Title: CTHT_0000800 – Endoplasmic reticulum lectin in Chaetomium thermophilum

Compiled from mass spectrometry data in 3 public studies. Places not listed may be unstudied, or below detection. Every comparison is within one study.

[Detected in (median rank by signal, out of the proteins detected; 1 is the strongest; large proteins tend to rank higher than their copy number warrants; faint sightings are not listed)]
* cultured cells	#650 of 5000 (1 study)
* mycelium	#2100 of 3700 (1 study)

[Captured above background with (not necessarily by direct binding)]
* SND3-TwinStrep/CCDC47-FLAG pull-down vs wild-type control pull-down, both in the ribosome-pellet fraction [ribosome-pellet fraction of anti-FLAG pull-downs from Chaetomium thermophilum membranes]: quantified only in SND3/CCDC47 pellet (n=4)